Title: Streptomyces coelicolor SCO2367 (TerD domain-containing protein)

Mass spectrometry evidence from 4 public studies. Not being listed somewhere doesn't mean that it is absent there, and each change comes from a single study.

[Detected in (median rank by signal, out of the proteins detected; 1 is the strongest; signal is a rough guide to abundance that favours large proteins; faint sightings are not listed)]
- cultured cells	#380 of 1900 (4 studies, 220 to 520)

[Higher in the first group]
- 41 h vs 29 h after inoculation (after vs before phosphate depletion) [mycelium of Streptomyces coelicolor M145 from batch fermentations]: 1.7× (n=3)
- 65 h vs 33 h after inoculation (after vs before phosphate depletion) [mycelium of Streptomyces coelicolor M1152 from batch fermentations]: 1.8× (n=3)